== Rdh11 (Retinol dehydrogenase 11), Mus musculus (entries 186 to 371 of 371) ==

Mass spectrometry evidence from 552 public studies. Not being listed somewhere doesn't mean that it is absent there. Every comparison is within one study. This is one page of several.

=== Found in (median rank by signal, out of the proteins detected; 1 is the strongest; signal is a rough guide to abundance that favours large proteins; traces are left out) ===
* cortical thymic epithelial cells; rank 1900 of 2900 (1 study)
* bone marrow pro/pre-B cells; rank 2200 of 4200 (1 study)
* colon (Mus musculus with Citrobacter rodentium); rank 2400 of 4700 (1 study)
* prostate; rank 1900 of 3100 (2 studies, 1900 to 2000)
* brainstem; rank 2500 of 5000 (2 studies, 1700 to 3200)
* cortical neurons (Mus musculus with West Nile virus); rank 2400 of 4800 (1 study)
* B cells; rank 2900 of 6800 (2 studies, 2300 to 3400)
* Pfa1 embryonic fibroblasts; rank 1800 of 2800 (1 study)
* cardiac outflow tract; rank 2800 of 6200 (1 study)
* natural killer cells; rank 2400 of 4600 (1 study)
* glomerulus; rank 2300 of 4200 (3 studies, 1800 to 2600)
* bEnd.3 cells; rank 2600 of 5300 (2 studies, 2500 to 2700)
* embryo head; rank 3100 of 7400 (1 study)
* forepaw; rank 2100 of 3500 (1 study)
* pancreatic epithelial cells; rank 2700 of 5400 (1 study)
* C2C12 myotubes; rank 2200 of 3800 (3 studies, 640 to 2300)
* neuroblastoma tumor; rank 3400 of 8200 (2 studies, 2900 to 3800)
* 3T3-L1 adipocytes; rank 2000 of 3000 (1 study)
* liver endothelial cells; rank 2400 of 4100 (1 study)
* lung neutrophils; rank 2400 of 4200 (1 study)
* osteoclasts; rank 2200 of 3500 (1 study)
* hippocampus; rank 2900 of 5800 (15 studies, middle half 2700 to 3200)
* cerebral cortex; rank 3100 of 6600 (9 studies, middle half 2700 to 3100)
* ML-1 cells; rank 3200 of 7000 (1 study)
* podocytes; rank 2800 of 5500 (2 studies, 1900 to 3800)
* embryonic stem cells; rank 2700 of 5000 (23 studies, middle half 2300 to 3300)
* brown adipose tissue; rank 2600 of 4700 (5 studies, 2100 to 4100)
* thalamus; rank 3600 of 8800 (1 study)
* cecum; rank 2500 of 4200 (1 study)
* mesangial cells; rank 2300 of 3500 (1 study)
* striatum; rank 3200 of 6700 (4 studies, 2700 to 4100)
* blood myeloid cells; rank 3000 of 6000 (1 study)
* liver sinusoidal endothelial cells; rank 3200 of 6500 (1 study)
* blastocyst; rank 2800 of 5200 (2 studies, 2500 to 3100)
* spinal cord; rank 2200 of 3300 (3 studies, 1500 to 2800)
* kidney; rank 3000 of 5800 (14 studies, middle half 2300 to 3500)
* bone marrow monocytes; rank 2500 of 4100 (1 study)
* nucleus accumbens; rank 2900 of 5400 (1 study)
* quadriceps muscle; rank 2600 of 4000 (1 study)
* subcutaneous adipose tissue; rank 3900 of 8700 (1 study)
* spleen B cells; rank 3200 of 5900 (2 studies, 3000 to 3400)
* cardiomyocytes; rank 3200 of 5800 (2 studies, 3100 to 3300)
* peritoneal macrophages; rank 3500 of 6800 (1 study)
* subcutaneous white adipose tissue; rank 3400 of 6100 (3 studies, 2600 to 4000)
* visceral adipose tissue; rank 4100 of 8700 (1 study)
* CLU177 cells; rank 2800 of 4100 (1 study)
* neocortex; rank 3200 of 5100 (1 study)
* lung tumor; rank 3300 of 5500 (1 study)
* forebrain excitatory neurons; rank 3000 of 4700 (1 study)
* heart; rank 3900 of 6500 (3 studies, 2300 to 4000)
* marginal zone B cells; rank 3400 of 4900 (1 study)
* splenic marginal zone B cells; rank 3400 of 4900 (1 study)
* AML cells; rank 3600 of 5600 (1 study)
* prefrontal cortex; rank 3800 of 6200 (3 studies, 2400 to 4300)
* glomeruli; rank 5000 of 9700 (1 study)
* skeletal muscle; rank 4700 of 7500 (2 studies, 4500 to 4900)
* lung fibroblasts; rank 4900 of 7100 (1 study)

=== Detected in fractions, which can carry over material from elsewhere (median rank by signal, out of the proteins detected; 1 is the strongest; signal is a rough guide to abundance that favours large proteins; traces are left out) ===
* small intestinal epithelial cells, membranes; rank 450 of 6400 (1 study)
* J774 macrophages, light membranes; rank 370 of 3100 (1 study)
* testis, 80S ribosomes; rank 270 of 1400 (1 study)
* cerebral cortex, synaptic membranes; rank 260 of 1100 (1 study)
* mesothelial cells, membranes; rank 600 of 6000 (1 study)
* intestine, integral membranes; rank 360 of 1900 (1 study)
* intestinal organoids, mitochondria; rank 460 of 2700 (1 study)
* bone marrow, membranes; rank 820 of 8500 (1 study)
* liver, nuclear extract; rank 740 of 6500 (1 study)
* liver, mitochondria; rank 460 of 2200 (3 studies, 180 to 620)
* adipocytes, extracellular vesicles; rank 460 of 1800 (1 study)
* brain microvessels, microvascular fragments; rank 1100 of 9100 (1 study)
* lung, extracellular vesicles; rank 580 of 2600 (1 study)
* cortical neuron soma, soma; rank 870 of 5800 (1 study)
* primary hepatocytes, insoluble fraction; rank 590 of 2200 (1 study)
* hepatic stellate cells, membranes; rank 880 of 3900 (1 study)
* cortical neuron neurites, neurites; rank 970 of 4500 (1 study)
* liver, membranes; rank 860 of 3500 (1 study)
* E0771 LM2 cells, plasma membrane; rank 980 of 3300 (1 study)
* liver, cytoplasm; rank 1500 of 6600 (1 study)
* C2C12 cells, cytoplasm; rank 1700 of 6900 (1 study)
* gonadal white adipocytes, culture medium; rank 1800 of 6900 (1 study)
* embryonic stem cells, chromatin; rank 2200 of 7900 (1 study)

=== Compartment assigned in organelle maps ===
* endoplasmic reticulum; kidney, liver
* endoplasmic reticulum and golgi apparatus; E14TG2a cells

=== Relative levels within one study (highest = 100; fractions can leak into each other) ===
* liver mitochondria 100, kidney mitochondria 2, brown adipose tissue mitochondria 2, heart mitochondria 1
* liver 100, brain 35, kidney 17
* MII oocytes 100, late 1-cell embryo 91, late 2-cell embryo 63, 4-cell embryo 61, down to blastocyst 19
* BV-2 cells 100, cultured microglia 100, microglia 36
* liver 100, brain 28, kidney 26
* liver 100, lung 85, large intestine 62, brain 62, down to kidney 15
* fractions of neural stem cells: whole 100, nucleus 94, cytosol 35
* fractions of 4T1 cells: 2800 g pellet 100, blebbisomes 99, motile vesicles 77, large extracellular vesicles 62, down to small extracellular vesicles 14

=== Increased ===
* obese vs lean mice, ultracentrifugation-isolated AdEVs — adipocyte-derived extracellular vesicles from epididymal white adipose tissue of male C57BL/6J mice, isolated by ultracentrifugation — 1.6× (n=4)
* obese vs lean mice, SEC-isolated AdEVs — adipocyte-derived extracellular vesicles from epididymal white adipose tissue of male C57BL/6J mice, isolated by size-exclusion chromatography — 2.4× (n=4)
* LPS + IL-4 stimulation vs naive — primary B cells from mouse lymph nodes, activated in culture — 3.6× (n=3)
* LPS and IL-4 (24 h) vs naive — CD19+ B cells sorted from lymph nodes of adult C57BL/6 mice — 2.2× (n=3)
* TLR9 ligand added vs none, in wild-type B cells stimulated with anti-IgM and anti-CD40 — splenic CD23+ B cells from mice, purified and stimulated in vitro — 1.3× (n=4)
* anti-CD40 + IL-4 (40 h) vs naive — B cells purified from lymph nodes of adult C57BL/6 mice — 2.7× (n=3)
* anti-IgM (40 h) vs naive — B cells purified from lymph nodes of adult C57BL/6 mice — 1.7× (n=3)
* anti-IgM + anti-CD40 (40 h) vs naive — B cells purified from lymph nodes of adult C57BL/6 mice — 2.7× (n=3)
* anti-IgM + anti-CD40 + IL-4 (40 h) vs naive — B cells purified from lymph nodes of adult C57BL/6 mice — 5.5× (n=3)
* anti-IgM + IL-4 (40 h) vs naive — B cells purified from lymph nodes of adult C57BL/6 mice — 3.9× (n=3)
* methyl beta-cyclodextrin (24 h) vs vehicle — membrane fraction of bone marrow cells from INR leukemic mice cultured ex vivo — 1.6× (n=3)
* Compound 27 Elovl1 inhibitor (7 days) vs vehicle — membrane fraction of bone marrow cells from INR leukemic mice co-cultured with bone marrow endothelial cells — 1.6× (n=3)
* Fa2h knockout vs wild type, at 13 months of age — myelin purified from brains of mice — 1.4× (n=3)
* 24 h starvation vs untreated — cultured Kras-driven mouse cancer cells (PMXS vector control line) — 1.3× (n=3)
* CD3/CD28 activation for 48 h vs non-stimulated, empty vector — primary CD4+ T cells from mice transduced with an empty vector — 1.6× (n=4)
* CD3/CD28 stimulation for 48 h vs not stimulated, Foxk1 knockout — CD8+ T cells from wild-type mice — 4× (n=4)
* wild-type C. rodentium-attached cells (6 dpi) vs uninfected — EpCAM+ colonic epithelial cells sorted from distal colon of C57BL/6 mice — 1.7× (n=3)
* CRM12 C. rodentium-attached cells (6 dpi) vs uninfected — EpCAM+ colonic epithelial cells sorted from distal colon of C57BL/6 mice — 1.9× (n=3)
* 48 h of epiblast-like cell induction vs untreated — mouse embryonic stem cells (E14TG2a) differentiated towards epiblast-like cells — 2× (n=4)
* 72 h of epiblast-like cell induction vs untreated — mouse embryonic stem cells (E14TG2a) differentiated towards epiblast-like cells — 3.4× (n=4)
* epiblast-like stem cells (72 h) vs 2iL ground state — mouse E14Tg2a embryonic stem cells — 1.9× (n=3)
* 2iL to serum/LIF for 7 days vs 2iL — mouse E14Tg2a embryonic stem cells — 1.6× (n=3)
* CHIR99021 only (PD0325901 withdrawn) for 3 days vs 2iL — mouse E14Tg2a embryonic stem cells — 2.3× (n=3)
* PD0325901 only (CHIR99021 withdrawn) for 3 days vs 2iL — mouse E14Tg2a embryonic stem cells — 1.9× (n=3)
* epiblast-like cells (48 h differentiation) vs naive embryonic stem cells, both wild type — epiblast-like cells differentiated for 48 h from mouse J1 embryonic stem cells vs naive mouse J1 embryonic stem cells cultured in 2i/LIF — 1.6× (n=3)
* 4 weeks high-fat diet then 4 weeks chow vs 8 weeks regular chow — epididymal visceral white adipose tissue of mice — 2.1× (n=5)
* 72 h vs 0 h — mouse embryonic stem cell-derived gastruloids — 1.8× (n=3)
* 96 h vs 0 h — mouse embryonic stem cell-derived gastruloids — 2.1× (n=3)
* AAV wild-type Rbm20 vs PBS, in wild-type mice — hearts of mice — 1.6× (n=4)
* Rbm20-R636Q homozygous (DCM) vs wild type, both given PBS — hearts of mice — 1.5× (n=4)
* day 4 neutrophils vs day 0 progenitors, control cells — neutrophils differentiated from mouse Hoxb8 cells for 4 days vs mouse Hoxb8 cell-derived progenitors, before differentiation — 1.8× (n=3)
* wild-type Citrobacter rodentium infection vs uninfected — intestinal epithelial cells isolated from the colon of mice — 1.5× (n=2)
* ischemia-reperfusion injury vs sham, both on control diet — kidney of male mice — 1.5× (n=3)
* DEN-induced tumor vs nontumor tissue of DEN-treated mice — mitochondria isolated from liver of adult C3H/HeJ mice — 3.8× (n=9)
* Apc/Smad4 intestinal cancer cachexia vs wild-type littermates, males — liver of C57BL/6N-background mice — 1.8× (n=2)
* SEKI melanoma xenograft cachexia vs tumour-free controls, females — liver of BALB/c nude mice — 1.5× (n=2)
* SEKI melanoma xenograft cachexia vs tumour-free controls, males — liver of BALB/c nude mice — 1.6× (n=2)
* Coasy ASO vs control ASO, both on CDAHFD — liver of mice — 1.7× (n=6)
* IMT vs vehicle, both on a high-fat diet — ultrapure mitochondria isolated from liver of adult male C57BL/6N mice on a high-fat diet — 1.8× (n=3)
* 4 weeks vs 1 week of age — liver of C57BL/6J mice — 2× (n=10)
* polypharmacy vs untreated control — liver of aged male C57BL/6J mice — 2.2× (n=8)
* hepatocyte-specific Atg7 knockout vs control — cytoplasmic fraction of livers from 3-month-old C57BL/6 mice — 3.2×
* osmotic stress (sucrose 450 mosm/L, 24 h) vs control medium, both mock transfected — mouse embryonic fibroblast (MEF) cells — 1.8× (n=5)
* osmotic stress (sucrose 450 mosm/L, 24 h) vs control medium, both Bpgm knockdown — mouse embryonic fibroblast (MEF) cells — 1.6× (n=5)
* E15.5 vs E14 — neocortex lysate of CD-1 mice — 1.9× (n=3)
* P0 vs E17 — neocortex lysate of CD-1 mice — 1.8× (n=3)
* postnatal day 5 vs day 2 — oocytes isolated from mouse ovaries — 2.3× (n=6)
* postnatal day 15 vs day 10 — oocytes isolated from mouse ovaries — 2.2× (n=6)
* beta-cell Vps41 knockout vs floxed control — pancreatic islets of female mice — 5.3× (n=3)
* Pkp2 conditional knockout vs control — right ventricle of mice — 2.2× (n=5)
* chronic hypoxia vs standard chow diet (normoxia) — right ventricle of adult mice — 2.2× (n=4)
* fluvastatin pre-treatment vs none, both LPS + IL-4 in normal medium — splenic B cells from adult C57BL/6J mice — 2× (n=4)
* fluvastatin pre-treatment vs none, both LPS + IL-4 in cholesterol-free medium — splenic B cells from adult C57BL/6J mice — 1.9× (n=4)
* cold (5 °C) vs thermoneutral (30 °C), 3 weeks — subcutaneous white adipose tissue of male C57BL/6J mice — 2.5× (n=5)

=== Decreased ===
* 8-cell embryo vs 4-cell embryo — mouse oocytes and preimplantation embryos — 1.5× (n=3)
* rapamycin vs no rapamycin, both with anti-IgM + anti-CD40 + IL-4 — primary B cells from mouse lymph nodes, activated in culture — 1.6× (n=3)
* ZNG1 mutant vs wild type, both with Beng50 — cultured mouse cells with mutant ZNG1 vs cultured mouse cells with wild-type ZNG1 — 1.8× (n=4)
* LPS (6 h) vs untreated — immortalized mouse macrophages (wild type) — 1.5× (n=3)
* LPS (6 h) vs untreated, in MARCKS knockout cells — immortalized mouse macrophages with CRISPR MARCKS knockout — 1.6× (n=3)
* CDAHFD vs regular chow — liver of mice — 1.8× (n=6)
* 2% cholesterol vs none, both Coasy ASO on CDAHFD — liver of mice — 2.1× (n=6)
* advanced NASH (fibrotic) vs normal — liver of mice — 2.6× (n=8)
* deprescribed polypharmacy vs continued polypharmacy — liver of aged male C57BL/6J mice — 2.4× (n=8)
* high-fat diet with ethanol in drinking water vs untreated — peptidisc membrane protein library from liver of mice — 4.4× (n=3)
* high-fat diet vs regular chow diet, 6 months — liver of Ldlr-deficient mice — 3.8× (n=6)
* high-fat diet vs low-fat diet — liver of mice — 1.6× (n=5)
* high-fat diet vs normal chow diet — liver of mice — 2.3× (n=8)
* 4F mini-oocytes (day 21) vs in vivo fully grown oocytes — oocyte-like cells (mini-oocytes) induced in culture from mouse embryonic stem cells vs fully grown oocytes collected from ovaries of mice — 5.9× (n=3)
* 8F mini-oocytes (day 21) vs in vivo fully grown oocytes — oocyte-like cells (mini-oocytes) induced in culture from mouse embryonic stem cells vs fully grown oocytes collected from ovaries of mice — 4.6× (n=3)
* 14-week-old vs 4-week-old females — sciatic nerve of C57BL/6J mice — 1.5× (n=3)
* spared nerve injury vs sham surgery, 14 days after — sciatic nerve of 4-week-old male mice — 1.5× (n=6)
* imiquimod with vehicle gel vs vehicle gel only — back skin of adult mice — 1.5× (n=6)
* smooth muscle-specific LRP1 knockout vs wild type — superior mesenteric artery of 14-week-old mice — 2× (n=4)
* human aromatase overexpression (AROM+) vs wild type — testis of 11-month-old male mice — 2.4× (n=3)
* NHWD870 (4 mg/kg, 3 weeks) vs untreated — testis of six-week-old male C57 mice — 1.5× (n=3)

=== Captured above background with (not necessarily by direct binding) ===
* CD5-OST pull-down vs wild-type control pull-down, anti-CD3 and anti-CD4 stimulation for 300 s — Strep-Tactin pull-downs from short-term expanded primary CD4+ T cells of mice — quantified only in CD5 300 s (n=3)
* Pdzd8-3xHA knock-in pull-down vs wild-type (untagged) pull-down — anti-HA pull-downs from neocortex of postnatal day 10 mice — 8.6× (n=3)

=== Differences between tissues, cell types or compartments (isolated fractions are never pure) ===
* MoVes vs small EVs — extracellular vesicles from mouse 4T1 breast cancer cells — 6.1× higher (n=3)
* cerebellum vs hippocampus, males — Mus musculus synaptic membranes — 3.5× higher (n=4)
* RFP-positive vs reporter-negative cells — FACS-sorted cells from mouse embryonic stem cell-derived gastruloids — 2.1× higher (n=3)
* kidney vs liver — Mus musculus mitochondria — 47× lower (n=5)
* kidney vs brain — Mus musculus — 2.2× lower (n=2)
* kidney vs liver, ZT4 — Mus musculus nuclear extract — 12× lower (n=3)
* kidney vs liver, ZT7 — Mus musculus nuclear extract — 18× lower (n=3)
* kidney vs liver, ZT10 — Mus musculus nuclear extract — 4.5× lower (n=3)
* liver vs heart — Mus musculus mitochondria — 210× higher (n=5)
* liver vs brain — Mus musculus — 2.8× higher (n=2)
* liver vs brain — Mus musculus — 3.5× higher (n=2)
* lung vs liver — Mus musculus membranes — 2× lower (n=3)
* lung vs liver, ZT7 — Mus musculus nuclear extract — 5× lower (n=3)
* lung vs liver, ZT10 — Mus musculus nuclear extract — 5.3× lower (n=3)
* mesangial cells vs endothelial cells — Mus musculus — 1.6× lower (n=5)
* nucleus vs cytosol — mouse neural stem cells — 2.6× higher (n=4)
* sorted mast cells vs total peritoneal exudate cells — Mus musculus — 4.2× higher (n=6)
* outer nuclear layer vs photoreceptor segments, in control mice — Mus musculus — 1.6× higher (n=6)
* TIS vs parental cell lysate — Mus musculus T-cell blasts — 3.9× lower (n=3)